**Arabidopsis thaliana Two-on-two hemoglobin-3 (GLB3)**

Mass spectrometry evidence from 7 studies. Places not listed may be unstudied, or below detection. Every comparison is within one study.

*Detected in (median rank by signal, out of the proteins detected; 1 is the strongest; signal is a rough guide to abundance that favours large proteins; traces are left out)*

  seedling [rank 3400 of 6100 (1 study)]
  whole plant [rank 5100 of 8400 (2 studies, 3400 to 6900)]

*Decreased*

  Arabidopsis thaliana plants; nitrogen starvation vs control with nitrogen, in atg5 knockout: 3.6× (n=4)
  Arabidopsis thaliana plants; nitrogen starvation vs control with nitrogen, in atg7 knockout: 1.6× (n=4)

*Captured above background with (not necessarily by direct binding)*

  transgenic Arabidopsis thaliana seedlings expressing TurboID fusions, grown 16 days on 14N or 15N medium; BIN2-YFP-TurboID vs YFP-YFP-TurboID proximity labeling: 8× (n=2)
  streptavidin pull-downs from biotin-treated 7-day-old Arabidopsis thaliana seedlings; GBPL3-TurboID-3HA pull-down vs wild-type control pull-down: quantified only in GBPL3 bait (n=2)
  streptavidin pull-downs of biotinylated proteins from 4-day-old Arabidopsis thaliana seedlings; PNET1-TurboID pull-down vs wild type: quantified only in PNET1-TurboID (n=2)
  streptavidin pull-downs from 10-day-old Arabidopsis thaliana seedlings; ACINUSΔRSB-TurboID vs TurboID-YFP control: 2× (n=3)